Title: Gallus gallus FN3KRP (Protein-ribulosamine 3-kinase)

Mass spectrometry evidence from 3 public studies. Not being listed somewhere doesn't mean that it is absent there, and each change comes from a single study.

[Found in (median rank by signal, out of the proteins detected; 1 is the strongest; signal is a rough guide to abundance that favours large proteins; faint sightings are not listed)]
- brain — rank 2800 of 6300 (1 study)
- chondrogenic micromass culture — rank 3300 of 5900 (1 study)
- DT40 cells — rank 3900 of 6100 (1 study)